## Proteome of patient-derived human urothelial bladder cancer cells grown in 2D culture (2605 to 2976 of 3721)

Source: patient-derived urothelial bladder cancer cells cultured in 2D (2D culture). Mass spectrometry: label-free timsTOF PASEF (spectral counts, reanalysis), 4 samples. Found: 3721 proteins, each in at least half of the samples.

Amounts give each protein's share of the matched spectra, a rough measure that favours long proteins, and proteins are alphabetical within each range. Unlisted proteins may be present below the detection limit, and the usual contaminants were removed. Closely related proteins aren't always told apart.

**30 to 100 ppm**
AAR2 (Protein AAR2 homolog) [Q9Y312]; ABCC4 (ATP-binding cassette sub-family C member 4) [O15439]; ABHD10 (Palmitoyl-protein thioesterase ABHD10, mitochondrial) [Q9NUJ1]; ABHD11 (sn-1-specific diacylglycerol lipase ABHD11) [Q8NFV4]; ABRAXAS2 (BRISC complex subunit Abraxas 2) [Q15018]; ACAD8 (Isobutyryl-CoA dehydrogenase, mitochondrial) [Q9UKU7]; ACP2 (Lysosomal acid phosphatase) [P11117]; ACTR1B (Beta-centractin) [P42025]; AFDN (Afadin) [P55196]; AHNAK2 (Protein AHNAK2) [Q8IVF2]; ALDH4A1 (Delta-1-pyrroline-5-carboxylate dehydrogenase, mitochondrial) [P30038]; ALDH6A1 (Methylmalonate-semialdehyde/malonate-semialdehyde dehydrogenase [acylating], mitochondrial) [Q02252]; ALG6 (Dolichyl pyrophosphate Man9GlcNAc2 alpha-1,3-glucosyltransferase) [Q9Y672]; ALOX5 (Polyunsaturated fatty acid 5-lipoxygenase) [P09917]; ANKHD1 (Ankyrin repeat and KH domain-containing protein 1) [Q8IWZ3]; ANKRD22 (Ankyrin repeat domain-containing protein 22) [Q5VYY1]; ANO6 (Anoctamin-6) [Q4KMQ2]; AP2S1 (AP-2 complex subunit sigma) [P53680]; APOBEC3C (DNA dC->dU-editing enzyme APOBEC-3C) [Q9NRW3].
ARL6IP4 (ADP-ribosylation factor-like protein 6-interacting protein 4) [Q66PJ3]; ARL8A (ADP-ribosylation factor-like protein 8A) [Q96BM9]; ASH2L (Set1/Ash2 histone methyltransferase complex subunit ASH2) [Q9UBL3]; ATG4B (Cysteine protease ATG4B) [Q9Y4P1]; ATOX1 (Copper transport protein ATOX1) [O00244]; ATP6V1F (V-type proton ATPase subunit F) [Q16864]; ATXN3 (Ataxin-3) [P54252]; BAZ2A (Bromodomain adjacent to zinc finger domain protein 2A) [Q9UIF9]; BCAS2 (Pre-mRNA-splicing factor SPF27) [O75934]; BIRC6 (Dual E2 ubiquitin-conjugating enzyme/E3 ubiquitin-protein ligase BIRC6) [Q9NR09]; BRI3BP (BRI3-binding protein) [Q8WY22]; BTF3L4 (Transcription factor BTF3 homolog 4) [Q96K17]; CA12 (Carbonic anhydrase 12) [O43570]; CARM1 (Histone-arginine methyltransferase CARM1) [Q86X55]; CASP1 (Caspase-1) [P29466]; CASP3 (Caspase-3) [P42574]; CASP6 (Caspase-6) [P55212]; CASP7 (Caspase-7) [P55210]; CASP8 (Caspase-8) [Q14790].
CBFB (Core-binding factor subunit beta) [Q13951]; CD99 (CD99 antigen) [P14209]; CDC40 (Pre-mRNA-processing factor 17) [O60508]; CDKN2AIPNL (CDKN2AIP N-terminal-like protein) [Q96HQ2]; CERS6 (Ceramide synthase 6) [Q6ZMG9]; CETN2 (Centrin-2) [P41208]; CHCHD6 (MICOS complex subunit MIC25) [Q9BRQ6]; CHMP2A (Charged multivesicular body protein 2a) [O43633]; CHMP3 (Charged multivesicular body protein 3) [Q9Y3E7]; CHRAC1 (Chromatin accessibility complex protein 1) [Q9NRG0]; CIAO1 (Probable cytosolic iron-sulfur protein assembly protein CIAO1) [O76071]; CLN6 (Ceroid-lipofuscinosis neuronal protein 6) [Q9NWW5]; CMTM6 (CKLF-like MARVEL transmembrane domain-containing protein 6) [Q9NX76]; CNOT10 (CCR4-NOT transcription complex subunit 10) [Q9H9A5]; CNOT11 (CCR4-NOT transcription complex subunit 11) [Q9UKZ1]; CNOT7 (CCR4-NOT transcription complex subunit 7) [Q9UIV1]; COA6 (Cytochrome c oxidase assembly factor 6 homolog) [Q5JTJ3]; COG4 (Conserved oligomeric Golgi complex subunit 4) [Q9H9E3]; COMMD3 (COMM domain-containing protein 3) [Q9UBI1].
CORO1A (Coronin-1A) [P31146]; COX6B1 (Cytochrome c oxidase subunit 6B1) [P14854]; COX7A2 (Cytochrome c oxidase subunit 7A2, mitochondrial) [P14406]; CRAT (Carnitine O-acetyltransferase) [P43155]; CROT (Peroxisomal carnitine O-octanoyltransferase) [Q9UKG9]; CST3 (Cystatin-C) [P01034]; CTPS2 (CTP synthase 2) [Q9NRF8]; CUL4A (Cullin-4A) [Q13619]; CUX1 (Homeobox protein cut-like 1) [P39880]; CWC22 (Pre-mRNA-splicing factor CWC22 homolog) [Q9HCG8]; CZIB (CXXC motif containing zinc binding protein) [Q9NWV4]; DAG1 (Dystroglycan 1) [Q14118]; DARS2 (Aspartate--tRNA ligase, mitochondrial) [Q6PI48]; DBT (Lipoamide acyltransferase component of branched-chain alpha-keto acid dehydrogenase complex, mitochondrial) [P11182]; DCAF13 (DDB1- and CUL4-associated factor 13) [Q9NV06]; DCUN1D1 (DCN1-like protein 1) [Q96GG9]; DDAH1 (N(G),N(G)-dimethylarginine dimethylaminohydrolase 1) [O94760]; DDX19B (ATP-dependent RNA helicase DDX19B) [Q9UMR2]; DDX39A (ATP-dependent RNA helicase DDX39A) [O00148].
DENND10P1 (Putative DENN domain-containing protein 10 B) [Q6NSW5]; DENND4C (DENN domain-containing protein 4C) [Q5VZ89]; DHRS1 (Dehydrogenase/reductase SDR family member 1) [Q96LJ7]; DHX38 (Pre-mRNA-splicing factor ATP-dependent RNA helicase PRP16) [Q92620]; DIMT1 (Dimethyladenosine transferase) [Q9UNQ2]; DMAC2L (ATP synthase subunit s, mitochondrial) [Q99766]; DNAAF5 (Dynein axonemal assembly factor 5) [Q86Y56]; DNAJC10 (DnaJ homolog subfamily C member 10) [Q8IXB1]; DNAJC21 (DnaJ homolog subfamily C member 21) [Q5F1R6]; DNPH1 (5-hydroxymethyl-dUMP N-hydrolase) [O43598]; DNTTIP1 (Deoxynucleotidyltransferase terminal-interacting protein 1) [Q9H147]; DPF2 (Zinc finger protein ubi-d4) [Q92785]; DPP7 (Dipeptidyl peptidase 2) [Q9UHL4]; DTX3L (E3 ubiquitin-protein ligase DTX3L) [Q8TDB6]; DUOXA2 (Dual oxidase maturation factor 2) [Q1HG44]; DYNLL1 (Dynein light chain 1, cytoplasmic) [P63167]; ECI2 (Enoyl-CoA delta isomerase 2) [O75521]; EIF2B3 (Translation initiation factor eIF2B subunit gamma) [Q9NR50]; EIF4E2 (Eukaryotic translation initiation factor 4E type 2) [O60573].
ELOA (Elongin-A) [Q14241]; EMG1 (Ribosomal RNA small subunit methyltransferase NEP1) [Q92979]; ENSA (Alpha-endosulfine) [O43768]; ERGIC3 (Endoplasmic reticulum-Golgi intermediate compartment protein 3) [Q9Y282]; EXOSC2 (Exosome complex component RRP4) [Q13868]; EXOSC3 (Exosome complex component RRP40) [Q9NQT5]; EXOSC7 (Exosome complex component RRP42) [Q15024]; EXOSC8 (Exosome complex component RRP43) [Q96B26]; EXOSC9 (Exosome complex component RRP45) [Q06265]; FABP4 (Fatty acid-binding protein, adipocyte) [P15090]; FAM107B (Protein FAM107B) [Q9H098]; FBXO22 (F-box only protein 22) [Q8NEZ5]; FKBP5 (Peptidyl-prolyl cis-trans isomerase FKBP5) [Q13451]; FKBP8 (Peptidyl-prolyl cis-trans isomerase FKBP8) [Q14318]; FNBP1L (Formin-binding protein 1-like) [Q5T0N5]; GALM (Galactose mutarotase) [Q96C23]; GALNT5 (Polypeptide N-acetylgalactosaminyltransferase 5) [Q7Z7M9]; GAN (Gigaxonin) [Q9H2C0]; GCAT (2-amino-3-ketobutyrate coenzyme A ligase, mitochondrial) [O75600].
GFER (FAD-linked sulfhydryl oxidase ALR) [P55789]; GLIPR1 (Glioma pathogenesis-related protein 1) [P48060]; GLMN (Glomulin) [Q92990]; GNG10 (Guanine nucleotide-binding protein G(I)/G(S)/G(O) subunit gamma-10) [P50151]; GOLIM4 (Golgi integral membrane protein 4) [O00461]; GOLT1B (Vesicle transport protein GOT1B) [Q9Y3E0]; GOPC (Golgi-associated PDZ and coiled-coil motif-containing protein) [Q9HD26]; GPD1L (Glycerol-3-phosphate dehydrogenase 1-like protein) [Q8N335]; GPKOW (G-patch domain and KOW motifs-containing protein) [Q92917]; GPN1 (GPN-loop GTPase 1) [Q9HCN4]; GPR89A (Golgi pH regulator A) [B7ZAQ6]; GTF3C1 (General transcription factor 3C polypeptide 1) [Q12789]; GTF3C4 (General transcription factor 3C polypeptide 4) [Q9UKN8]; GTF3C5 (General transcription factor 3C polypeptide 5) [Q9Y5Q8]; GUK1 (Guanylate kinase) [Q16774]; HDGFL2 (Hepatoma-derived growth factor-related protein 2) [Q7Z4V5]; HDHD2 (Haloacid dehalogenase-like hydrolase domain-containing protein 2) [Q9H0R4]; HELZ2 (3'-5' exoribonuclease HELZ2) [Q9BYK8]; HIGD1A (HIG1 domain family member 1A, mitochondrial) [Q9Y241].
HMGB2 (High mobility group protein B2) [P26583]; HOOK3 (Protein Hook homolog 3) [Q86VS8]; HSCB (Iron-sulfur cluster co-chaperone protein HscB) [Q8IWL3]; HSPA14 (Heat shock 70 kDa protein 14) [Q0VDF9]; IAH1 (Isoamyl acetate-hydrolyzing esterase 1 homolog) [Q2TAA2]; ICMT (Protein-S-isoprenylcysteine O-methyltransferase) [O60725]; IFI44 (Interferon-induced protein 44) [Q8TCB0]; IFNGR1 (Interferon gamma receptor 1) [P15260]; IL18 (Interleukin-18) [Q14116]; IMP4 (U3 small nucleolar ribonucleoprotein protein IMP4) [Q96G21]; IRF3 (Interferon regulatory factor 3) [Q14653]; IRF6 (Interferon regulatory factor 6) [O14896]; IST1 (IST1 homolog) [P53990]; ISY1 (Pre-mRNA-splicing factor ISY1 homolog) [Q9ULR0]; ITGA5 (Integrin alpha-5) [P08648]; ITPA (Inosine triphosphate pyrophosphatase) [Q9BY32]; KDELR1 (ER lumen protein-retaining receptor 1) [P24390]; KPNA1 (Importin subunit alpha-5) [P52294]; LAMP1 (Lysosome-associated membrane glycoprotein 1) [P11279].
LAMP2 (Lysosome-associated membrane glycoprotein 2) [P13473]; LDAH (Lipid droplet-associated hydrolase) [Q9H6V9]; LIPA (Lysosomal acid lipase/cholesteryl ester hydrolase) [P38571]; LLGL2 (LLGL scribble cell polarity complex component 2) [Q6P1M3]; LPCAT3 (Lysophospholipid acyltransferase 5) [Q6P1A2]; LRRC40 (Leucine-rich repeat-containing protein 40) [Q9H9A6]; LTN1 (E3 ubiquitin-protein ligase listerin) [O94822]; LXN (Latexin) [Q9BS40]; LY75 (Lymphocyte antigen 75) [O60449]; LYRM7 (Complex III assembly factor LYRM7) [Q5U5X0]; LZIC (Protein LZIC) [Q8WZA0]; MAPK13 (Mitogen-activated protein kinase 13) [O15264]; MBNL1 (Muscleblind-like protein 1) [Q9NR56]; MED12 (Mediator of RNA polymerase II transcription subunit 12) [Q93074]; METAP1 (Methionine aminopeptidase 1) [P53582]; MGST1 (Microsomal glutathione S-transferase 1) [P10620]; MGST2 (Microsomal glutathione S-transferase 2) [Q99735]; MGST3 (Glutathione S-transferase 3, mitochondrial) [O14880]; MICAL2 ([F-actin]-monooxygenase MICAL2) [O94851].
MINPP1 (Multiple inositol polyphosphate phosphatase 1) [Q9UNW1]; MORC3 (MORC family CW-type zinc finger protein 3) [Q14149]; MOSPD2 (Motile sperm domain-containing protein 2) [Q8NHP6]; MPDU1 (Mannose-P-dolichol utilization defect 1 protein) [O75352]; MPZL1 (Myelin protein zero-like protein 1) [O95297]; MRPL22 (Large ribosomal subunit protein uL22m) [Q9NWU5]; MRPL30 (Large ribosomal subunit protein uL30m) [Q8TCC3]; MRPL38 (Large ribosomal subunit protein mL38) [Q96DV4]; MRPL40 (Large ribosomal subunit protein mL40) [Q9NQ50]; MRPL43 (Large ribosomal subunit protein mL43) [Q8N983]; MRPL47 (Large ribosomal subunit protein uL29m) [Q9HD33]; MRPL49 (Large ribosomal subunit protein mL49) [Q13405]; MRPS10 (Small ribosomal subunit protein uS10m) [P82664]; MRPS14 (Small ribosomal subunit protein uS14m) [O60783]; MRPS24 (Small ribosomal subunit protein uS3m) [Q96EL2]; MSI2 (RNA-binding protein Musashi homolog 2) [Q96DH6]; MT-ATP6 (ATP synthase F(0) complex subunit a) [P00846]; MT-ND1 (NADH-ubiquinone oxidoreductase chain 1) [P03886]; MTCH2 (Mitochondrial carrier homolog 2) [Q9Y6C9].
MTRR (Methionine synthase reductase) [Q9UBK8]; NAGLU (Alpha-N-acetylglucosaminidase) [P54802]; NAPRT (Nicotinate phosphoribosyltransferase) [Q6XQN6]; NBAS (NBAS subunit of NRZ tethering complex) [A2RRP1]; NCAPG (Condensin complex subunit 3) [Q9BPX3]; NCBP2 (Nuclear cap-binding protein subunit 2) [P52298]; NDUFA11 (NADH dehydrogenase [ubiquinone] 1 alpha subcomplex subunit 11) [Q86Y39]; NDUFA5 (NADH dehydrogenase [ubiquinone] 1 alpha subcomplex subunit 5) [Q16718]; NDUFAB1 (Acyl carrier protein, mitochondrial) [O14561]; NDUFAF1 (Complex I intermediate-associated protein 30, mitochondrial) [Q9Y375]; NDUFB9 (NADH dehydrogenase [ubiquinone] 1 beta subcomplex subunit 9) [Q9Y6M9]; NDUFC2 (NADH dehydrogenase [ubiquinone] 1 subunit C2) [O95298]; NDUFS6 (NADH dehydrogenase [ubiquinone] iron-sulfur protein 6, mitochondrial) [O75380]; NECTIN1 (Nectin-1) [Q15223]; NGDN (Neuroguidin) [Q8NEJ9]; NHLRC2 (NHL repeat-containing protein 2) [Q8NBF2]; NIPSNAP3A (Protein NipSnap homolog 3A) [Q9UFN0]; NMD3 (60S ribosomal export protein NMD3) [Q96D46]; NOB1 (RNA-binding protein NOB1) [Q9ULX3].
NOC4L (Nucleolar complex protein 4 homolog) [Q9BVI4]; NOP53 (Ribosome biogenesis protein NOP53) [Q9NZM5]; NOSIP (Nitric oxide synthase-interacting protein) [Q9Y314]; NSMCE4A (Non-structural maintenance of chromosomes element 4 homolog A) [Q9NXX6]; NSUN5 (28S rRNA (cytosine-C(5))-methyltransferase) [Q96P11]; NUBPL (Iron-sulfur cluster transfer protein NUBPL) [Q8TB37]; NUDT2 (Bis(5'-nucleosyl)-tetraphosphatase [asymmetrical]) [P50583]; NUDT4 (Diphosphoinositol polyphosphate phosphohydrolase 2) [Q9NZJ9]; NUMB (Protein numb homolog) [P49757]; NUP88 (Nuclear pore complex protein Nup88) [Q99567]; ODR4 (Protein odr-4 homolog) [Q5SWX8]; ORC4 (Origin recognition complex subunit 4) [O43929]; OSBPL9 (Oxysterol-binding protein-related protein 9) [Q96SU4]; OSGEP (tRNA N6-adenosine threonylcarbamoyltransferase) [Q9NPF4]; PACSIN3 (Protein kinase C and casein kinase substrate in neurons protein 3) [Q9UKS6]; PAK4 (Serine/threonine-protein kinase PAK 4) [O96013]; PANK2 (Pantothenate kinase 2, mitochondrial) [Q9BZ23]; PARD6B (Partitioning defective 6 homolog beta) [Q9BYG5]; PBXIP1 (Pre-B-cell leukemia transcription factor-interacting protein 1) [Q96AQ6].
PCCB (Propionyl-CoA carboxylase beta chain, mitochondrial) [P05166]; PDCL3 (Phosducin-like protein 3) [Q9H2J4]; PDHX (Pyruvate dehydrogenase protein X component, mitochondrial) [O00330]; PEA15 (Astrocytic phosphoprotein PEA-15) [Q15121]; PEF1 (Peflin) [Q9UBV8]; PELO (Protein pelota homolog) [Q9BRX2]; PGP (Glycerol-3-phosphate phosphatase) [A6NDG6]; PHIP (PH-interacting protein) [Q8WWQ0]; PIGK (GPI-anchor transamidase) [Q92643]; PIGO (GPI ethanolamine phosphate transferase 3, catalytic subunit) [Q8TEQ8]; PIP4K2B (Phosphatidylinositol 5-phosphate 4-kinase type-2 beta) [P78356]; PLPBP (Pyridoxal phosphate homeostasis protein) [O94903]; PNKP (Bifunctional polynucleotide phosphatase/kinase) [Q96T60]; PNO1 (RNA-binding protein PNO1) [Q9NRX1]; POMP (Proteasome maturation protein) [Q9Y244]; POU2F1 (POU domain, class 2, transcription factor 1) [P14859]; PPID (Peptidyl-prolyl cis-trans isomerase D) [Q08752]; PPIG (Peptidyl-prolyl cis-trans isomerase G) [Q13427]; PPP1R14B (Protein phosphatase 1 regulatory subunit 14B) [Q96C90].
PPP1R8 (Nuclear inhibitor of protein phosphatase 1) [Q12972]; PPP1R9B (Neurabin-2) [Q96SB3]; PPP2CB (Serine/threonine-protein phosphatase 2A catalytic subunit beta isoform) [P62714]; PPT1 (Palmitoyl-protein thioesterase 1) [P50897]; PRKCD (Protein kinase C delta type) [Q05655]; PRMT3 (Protein arginine N-methyltransferase 3) [O60678]; PROCR (Endothelial protein C receptor) [Q9UNN8]; PRPF39 (Pre-mRNA-processing factor 39) [Q86UA1]; PSPH (Phosphoserine phosphatase) [P78330]; PTDSS1 (Phosphatidylserine synthase 1) [P48651]; PTGES (Prostaglandin E synthase) [O14684]; PTPN2 (Tyrosine-protein phosphatase non-receptor type 2) [P17706]; PTRHD1 (Putative peptidyl-tRNA hydrolase PTRHD1) [Q6GMV3]; PWP1 (Periodic tryptophan protein 1 homolog) [Q13610]; PYCARD (Apoptosis-associated speck-like protein containing a CARD) [Q9ULZ3]; PYCR2 (Pyrroline-5-carboxylate reductase 2) [Q96C36]; Q6ZSR9 (Uncharacterized protein FLJ45252); RAB2B (Ras-related protein Rab-2B) [Q8WUD1]; RAB43 (Ras-related protein Rab-43) [Q86YS6].
RAB4B (Ras-related protein Rab-4B) [P61018]; RABGGTB (Geranylgeranyl transferase type-2 subunit beta) [P53611]; RABL6 (Rab-like protein 6) [Q3YEC7]; RAD23A (UV excision repair protein RAD23 homolog A) [P54725]; RAVER1 (Ribonucleoprotein PTB-binding 1) [Q8IY67]; RBM15 (RNA-binding protein 15) [Q96T37]; RBM19 (Probable RNA-binding protein 19) [Q9Y4C8]; RBM26 (RNA-binding protein 26) [Q5T8P6]; REEP5 (Receptor expression-enhancing protein 5) [Q00765]; RELA (Transcription factor p65) [Q04206]; RHEB (GTP-binding protein Rheb) [Q15382]; RHOT2 (Mitochondrial Rho GTPase 2) [Q8IXI1]; RING1 (E3 ubiquitin-protein ligase RING1) [Q06587]; RNH1 (Ribonuclease inhibitor) [P13489]; RNMT (mRNA cap guanine-N(7) methyltransferase) [O43148]; ROCK2 (Rho-associated protein kinase 2) [O75116]; RP2 (Protein XRP2) [O75695]; RPIA (Ribose-5-phosphate isomerase) [P49247]; RPL27A (Large ribosomal subunit protein uL15) [P46776].
RPL37A (Large ribosomal subunit protein eL43) [P61513]; RPRD1A (Regulation of nuclear pre-mRNA domain-containing protein 1A) [Q96P16]; RPS12 (Small ribosomal subunit protein eS12) [P25398]; RPS27L (Ribosomal protein eS27-like) [Q71UM5]; RPS29 (Small ribosomal subunit protein uS14) [P62273]; RRAGA (Ras-related GTP-binding protein A) [Q7L523]; RRM2B (Ribonucleoside-diphosphate reductase subunit M2 B) [Q7LG56]; RWDD1 (RWD domain-containing protein 1) [Q9H446]; SCEL (Sciellin) [O95171]; SDCBP (Syntenin-1) [O00560]; SEC61G (Protein transport protein Sec61 subunit gamma) [P60059]; SELENOF (Selenoprotein F) [O60613]; SKIC3 (Superkiller complex protein 3) [Q6PGP7]; SLC25A17 (Peroxisomal membrane protein PMP34) [O43808]; SLC25A20 (Mitochondrial carnitine/acylcarnitine carrier protein) [O43772]; SLC35E1 (Solute carrier family 35 member E1) [Q96K37]; SLC38A1 (Sodium-coupled neutral amino acid symporter 1) [Q9H2H9]; SLC39A7 (Zinc transporter SLC39A7) [Q92504]; SLC44A1 (Choline transporter-like protein 1) [Q8WWI5].
SLC7A6 (Y+L amino acid transporter 2) [Q92536]; SMARCC1 (SWI/SNF complex subunit SMARCC1) [Q92922]; SMNDC1 (Survival of motor neuron-related-splicing factor 30) [O75940]; SNRPC (U1 small nuclear ribonucleoprotein C) [P09234]; SNX27 (Sorting nexin-27) [Q96L92]; SNX5 (Sorting nexin-5) [Q9Y5X3]; SPCS3 (Signal peptidase complex subunit 3) [P61009]; SPINT2 (Kunitz-type protease inhibitor 2) [O43291]; SREK1 (Splicing regulatory glutamine/lysine-rich protein 1) [Q8WXA9]; SRSF11 (Serine/arginine-rich splicing factor 11) [Q05519]; STIM1 (Stromal interaction molecule 1) [Q13586]; STX18 (Syntaxin-18) [Q9P2W9]; STX5 (Syntaxin-5) [Q13190]; STXBP3 (Syntaxin-binding protein 3) [O00186]; SUPV3L1 (ATP-dependent RNA helicase SUPV3L1, mitochondrial) [Q8IYB8]; SYPL1 (Synaptophysin-like protein 1) [Q16563]; TAPBP (Tapasin) [O15533]; TBC1D15 (TBC1 domain family member 15) [Q8TC07]; TFCP2 (Alpha-globin transcription factor CP2) [Q12800].
THBS1 (Thrombospondin-1) [P07996]; THOC7 (THO complex subunit 7) [Q6I9Y2]; THYN1 (Thymocyte nuclear protein 1) [Q9P016]; TIMM17B (Mitochondrial import inner membrane translocase subunit Tim17-B) [O60830]; TIMM23 (Mitochondrial import inner membrane translocase subunit Tim23) [O14925]; TIMM8A (Mitochondrial import inner membrane translocase subunit Tim8 A) [O60220]; TIMM9 (Mitochondrial import inner membrane translocase subunit Tim9) [Q9Y5J7]; TMED3 (Transmembrane emp24 domain-containing protein 3) [Q9Y3Q3]; TMED5 (Transmembrane emp24 domain-containing protein 5) [Q9Y3A6]; TMEM106B (Transmembrane protein 106B) [Q9NUM4]; TMEM126A (Transmembrane protein 126A) [Q9H061]; TMEM230 (Transmembrane protein 230) [Q96A57]; TMEM245 (Transmembrane protein 245) [Q9H330]; TMEM263 (Transmembrane protein 263) [Q8WUH6]; TMEM30A (Cell cycle control protein 50A) [Q9NV96]; TMEM68 (DGAT1/2-independent enzyme synthesizing storage lipids) [Q96MH6]; TMEM70 (Transmembrane protein 70, mitochondrial) [Q9BUB7]; TMX2 (Thioredoxin-related transmembrane protein 2) [Q9Y320]; TNFRSF10A (Tumor necrosis factor receptor superfamily member 10A) [O00220].
TP53RK (EKC/KEOPS complex subunit TP53RK) [Q96S44]; TPBG (Trophoblast glycoprotein) [Q13641]; TRABD (TraB domain-containing protein) [Q9H4I3]; TRIM22 (E3 ubiquitin-protein ligase TRIM22) [Q8IYM9]; TRIP6 (Thyroid receptor-interacting protein 6) [Q15654]; TRMT2A (tRNA (uracil-5-)-methyltransferase homolog A) [Q8IZ69]; TRNT1 (CCA tRNA nucleotidyltransferase 1, mitochondrial) [Q96Q11]; TSPYL5 (Testis-specific Y-encoded-like protein 5) [Q86VY4]; TUBB4A (Tubulin beta-4A chain) [P04350]; TUBGCP2 (Gamma-tubulin complex component 2) [Q9BSJ2]; TXNDC9 (Thioredoxin domain-containing protein 9) [O14530]; UBE2A (Ubiquitin-conjugating enzyme E2 A) [P49459]; UBE2V2 (Ubiquitin-conjugating enzyme E2 variant 2) [Q15819]; UBR5 (E3 ubiquitin-protein ligase UBR5) [O95071]; UBXN1 (UBX domain-containing protein 1) [Q04323]; UFM1 (Ubiquitin-fold modifier 1) [P61960]; UPF2 (Regulator of nonsense transcripts 2) [Q9HAU5]; USP8 (Ubiquitin carboxyl-terminal hydrolase 8) [P40818]; VAMP7 (Vesicle-associated membrane protein 7) [P51809].
VPS37B (Vacuolar protein sorting-associated protein 37B) [Q9H9H4]; VTI1B (Vesicle transport through interaction with t-SNAREs homolog 1B) [Q9UEU0]; WASHC4 (WASH complex subunit 4) [Q2M389]; WDR55 (WD repeat-containing protein 55) [Q9H6Y2]; WDR70 (WD repeat-containing protein 70) [Q9NW82]; XRCC1 (DNA repair protein XRCC1) [P18887]; YES1 (Tyrosine-protein kinase Yes) [P07947]; YME1L1 (ATP-dependent zinc metalloprotease YME1L1) [Q96TA2]; YTHDC1 (YTH domain-containing protein 1) [Q96MU7]; ZC3H11A (Zinc finger CCCH domain-containing protein 11A) [O75152]; ZCCHC8 (Zinc finger CCHC domain-containing protein 8) [Q6NZY4].